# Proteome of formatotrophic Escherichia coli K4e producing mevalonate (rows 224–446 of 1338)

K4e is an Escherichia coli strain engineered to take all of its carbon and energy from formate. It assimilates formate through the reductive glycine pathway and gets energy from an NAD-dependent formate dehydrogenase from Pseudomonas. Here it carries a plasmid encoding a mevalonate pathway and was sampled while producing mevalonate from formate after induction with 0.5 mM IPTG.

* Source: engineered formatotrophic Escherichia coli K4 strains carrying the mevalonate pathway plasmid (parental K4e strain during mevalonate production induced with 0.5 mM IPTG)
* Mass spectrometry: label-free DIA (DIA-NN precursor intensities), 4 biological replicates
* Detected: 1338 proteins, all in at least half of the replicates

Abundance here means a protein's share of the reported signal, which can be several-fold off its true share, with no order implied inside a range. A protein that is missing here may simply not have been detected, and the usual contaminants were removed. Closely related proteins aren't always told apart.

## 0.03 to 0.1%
Gene	Protein name
accA	Acetyl-coenzyme A carboxylase carboxyl transferase subunit alpha
accD	Acetyl-coenzyme A carboxylase carboxyl transferase subunit beta
ackA	Acetate kinase
acuI	Probable acrylyl-CoA reductase AcuI
agp	Glucose-1-phosphatase
aidB	Putative acyl-CoA dehydrogenase AidB
argD	Acetylornithine/succinyldiaminopimelate aminotransferase
argG	Argininosuccinate synthase
argI	Ornithine carbamoyltransferase chain I
argS	Arginine--tRNA ligase
argT	Lysine-arginine-ornithine-binding periplasmic protein
aroG	Phospho-2-dehydro-3-deoxyheptonate aldolase, Phe-sensitive
artI	Putative ABC transporter arginine-binding protein 2
aspA	Aspartate ammonia-lyase
atpF	ATP synthase subunit b
atpG	ATP synthase gamma chain
atpH	ATP synthase subunit delta
btuE	Vitamin B12 transport periplasmic protein BtuE
can	Carbonic anhydrase 2
carB	Carbamoyl-phosphate synthase large chain
clpA	ATP-dependent Clp protease ATP-binding subunit ClpA
clpP	ATP-dependent Clp protease proteolytic subunit
cspA	Cold shock protein CspA
cspE	Cold shock-like protein CspE
curA	NADPH-dependent curcumin reductase
cydA	Cytochrome bd-I ubiquinol oxidase subunit 1
cysI	Sulfite reductase
dacA	D-alanyl-D-alanine carboxypeptidase DacA
dacC	D-alanyl-D-alanine carboxypeptidase DacC
dapA	4-hydroxy-tetrahydrodipicolinate synthase
dapD	2,3,4,5-tetrahydropyridine-2,6-dicarboxylate N-succinyltransferase
deoC	Deoxyribose-phosphate aldolase
dhaK	PTS-dependent dihydroxyacetone kinase, dihydroxyacetone-binding subunit DhaK
dkgA	2,5-diketo-D-gluconic acid reductase A
dksA	RNA polymerase-binding transcription factor DksA
dld	D-lactate dehydrogenase
dnaJ	Chaperone protein DnaJ
eda	KHG/KDPG aldolase
fabD	Malonyl CoA-acyl carrier protein transacylase
fabH	3-oxoacyl-[acyl-carrier-protein] synthase 3
fdsB	NAD-dependent formate dehydrogenase beta subunit
ffh	Signal recognition particle protein
fklB	FKBP-type 22 kDa peptidyl-prolyl cis-trans isomerase
ftsY	Signal recognition particle receptor FtsY
ftsZ	Cell division protein FtsZ
fumC	Fumarate hydratase class II
fur	Ferric uptake regulation protein
gabD	Succinate-semialdehyde dehydrogenase
gabT	4-aminobutyrate aminotransferase GabT
galF	UTP--glucose-1-phosphate uridylyltransferase
galU	UTP--glucose-1-phosphate uridylyltransferase
gatB	Galactitol-specific phosphotransferase enzyme IIB component
glgC	Glucose-1-phosphate adenylyltransferase
glk	Glucokinase
glmM	Phosphoglucosamine mutase
glnA	Glutamine synthetase
glpK	Glycerol kinase
gltB	Glutamate synthase
gltI	Glutamate/aspartate periplasmic-binding protein
gltX	Glutamate--tRNA ligase
glyQ	Glycine--tRNA ligase alpha subunit
gmhA	Phosphoheptose isomerase
gor	Glutathione reductase
gpr	L-glyceraldehyde 3-phosphate reductase
greA	Transcription elongation factor GreA
grxD	Glutaredoxin-4
gshB	Glutathione synthetase
gstA	Glutathione S-transferase GstA
gstB	Glutathione S-transferase GstB
gyrA	DNA gyrase subunit A
gyrB	DNA gyrase subunit B
hchA	Molecular chaperone Hsp31 and glyoxalase 3
hflC	Modulator of FtsH protease HflC
hflK	Modulator of FtsH protease HflK
hisD	Histidinol dehydrogenase
hisG	ATP phosphoribosyltransferase
hisS	Histidine--tRNA ligase
hldE	Bifunctional protein HldE
ihfB	Integration host factor subunit beta
ilvI	Acetolactate synthase isozyme 3 large subunit
infC	Translation initiation factor IF-3
lacA	Galactoside O-acetyltransferase
ldhA	D-lactate dehydrogenase
lepA	Elongation factor 4
leuD	3-isopropylmalate dehydratase small subunit
lpp	Major outer membrane lipoprotein Lpp
lptD	LPS-assembly protein LptD
luxS	S-ribosylhomocysteine lyase
manX	PTS system mannose-specific EIIAB component
map	Methionine aminopeptidase
mdoG	Glucans biosynthesis protein G
melA	Alpha-galactosidase
metH	Methionine synthase
metK	S-adenosylmethionine synthase
mfd	Transcription-repair-coupling factor
mglB	D-galactose-binding periplasmic protein
minD	Septum site-determining protein MinD
mlaC	Probable phospholipid-binding protein MlaC
mscS	Small-conductance mechanosensitive channel
mtlA	PTS system mannitol-specific EIICBA component
mtlD	Mannitol-1-phosphate 5-dehydrogenase
mtnN	5'-methylthioadenosine/S-adenosylhomocysteine nucleosidase
nfuA	Fe/S biogenesis protein NfuA
nuoC	NADH-quinone oxidoreductase subunit C/D
nuoG	NADH-quinone oxidoreductase subunit G
nusG	Transcription termination/antitermination protein NusG
ompR	Transcriptional regulatory protein OmpR
otsA	Alpha,alpha-trehalose-phosphate synthase
pal	Peptidoglycan-associated lipoprotein
panB	3-methyl-2-oxobutanoate hydroxymethyltransferase
pepA	Cytosol aminopeptidase
pepP	Xaa-Pro aminopeptidase
pepQ	Xaa-Pro dipeptidase
pfkA	6-phosphofructokinase isozyme 1
pgl	6-phosphogluconolactonase
pgm	Phosphoglucomutase
pheT	Phenylalanine--tRNA ligase beta subunit
phoP	Transcriptional regulatory protein PhoP
pmbA	Protein PmbA
polA	DNA polymerase I
potD	Spermidine/putrescine-binding periplasmic protein
potF	Putrescine-binding periplasmic protein
ppiB	Peptidyl-prolyl cis-trans isomerase B
ppiD	Peptidyl-prolyl cis-trans isomerase D
prfB	Peptide chain release factor 2
ptsH	Phosphocarrier protein HPr
purB	Adenylosuccinate lyase
purH	Bifunctional purine biosynthesis protein PurH
purL	Phosphoribosylformylglycinamidine synthase
purM	Phosphoribosylformylglycinamidine cyclo-ligase
purR	HTH-type transcriptional repressor PurR
purT	Phosphoribosylglycinamide formyltransferase 2
pyrB	Aspartate carbamoyltransferase catalytic chain
pyrI	Aspartate carbamoyltransferase regulatory chain
rbsB	D-ribose-binding periplasmic protein
recA	Protein RecA
rhlB	ATP-dependent RNA helicase RhlB
RLAPFDVHLHYTDR	Formate dehydrogenase
rmlA1	Glucose-1-phosphate thymidylyltransferase 1
rob	Right origin-binding protein
rpiA	Ribose-5-phosphate isomerase A
rplN	50S ribosomal protein L14
rplP	50S ribosomal protein L16
rplR	50S ribosomal protein L18
rplT	50S ribosomal protein L20
rplX	50S ribosomal protein L24
rpmB	50S ribosomal protein L28
rpmC	50S ribosomal protein L29
rpmE	50S ribosomal protein L31
rpoD	RNA polymerase sigma factor RpoD
rpsK	30S ribosomal protein S11
rpsL	30S ribosomal protein S12
rpsO	30S ribosomal protein S15
rpsP	30S ribosomal protein S16
rpsQ	30S ribosomal protein S17
rpsR	30S ribosomal protein S18
rpsT	30S ribosomal protein S20
rraA	Regulator of ribonuclease activity A
sdhB	Succinate dehydrogenase iron-sulfur subunit
secD	Protein translocase subunit SecD
selD	Selenide, water dikinase
skp	Chaperone protein Skp
slyB	Outer membrane lipoprotein SlyB
slyD	FKBP-type peptidyl-prolyl cis-trans isomerase SlyD
sodB	Superoxide dismutase
speA	Biosynthetic arginine decarboxylase
sseA	3-mercaptopyruvate sulfurtransferase
surA	Chaperone SurA
tdcF	Putative reactive intermediate deaminase TdcF
thiD	Hydroxymethylpyrimidine/phosphomethylpyrimidine kinase
thrA	Bifunctional aspartokinase/homoserine dehydrogenase 1
thrC	Threonine synthase
topA	DNA topoisomerase 1
treA	Periplasmic trehalase
trxA	Thioredoxin-1
typA	GTP-binding protein TypA/BipA
tyrB	Aromatic-amino-acid aminotransferase
tyrS	Tyrosine--tRNA ligase
udp	Uridine phosphorylase
ulaE	L-ribulose-5-phosphate 3-epimerase UlaE
upp	Uracil phosphoribosyltransferase
uspE	Universal stress protein E
uspF	Universal stress protein F
uspG	Universal stress protein G
uvrA	UvrABC system protein A
valS	Valine--tRNA ligase
yaeH	UPF0325 protein YaeH
yajO	Uncharacterized oxidoreductase YajO
yajQ	UPF0234 protein YajQ
ybaY	Uncharacterized lipoprotein YbaY
ybeD	UPF0250 protein YbeD
ybeL	Uncharacterized protein YbeL
ybiB	Uncharacterized protein YbiB
ybjP	Uncharacterized lipoprotein YbjP
ycaC	Uncharacterized protein YcaC
yccU	Uncharacterized protein YccU
ycfD	50S ribosomal protein L16 arginine hydroxylase
ycfP	UPF0227 protein YcfP
yciO	Uncharacterized protein YciO
ydbC	Putative oxidoreductase YdbC
ydbK	Probable pyruvate-flavodoxin oxidoreductase
ydcL	Uncharacterized lipoprotein YdcL
ydcS	Putative ABC transporter periplasmic-binding protein YdcS
ydgH	Protein YdgH
ydhF	Oxidoreductase YdhF
ydiJ	Uncharacterized protein YdiJ
ydjA	Putative NAD(P)H nitroreductase YdjA
yedP	Putative mannosyl-3-phosphoglycerate phosphatase
yeeX	UPF0265 protein YeeX
yfbU	UPF0304 protein YfbU
yggE	Uncharacterized protein YggE
yghA	Uncharacterized oxidoreductase YghA
yhcB	Inner membrane protein YhcB
yhjG	Uncharacterized protein YhjG
yibF	Uncharacterized GST-like protein YibF
yicC	UPF0701 protein YicC
yjbJ	UPF0337 protein YjbJ
yjjK	Uncharacterized ABC transporter ATP-binding protein YjjK
yqhD	Alcohol dehydrogenase YqhD
yqjD	Uncharacterized protein YqjD
yqjG	Glutathionyl-hydroquinone reductase YqjG
zapB	Cell division protein ZapB
zwf	Glucose-6-phosphate 1-dehydrogenase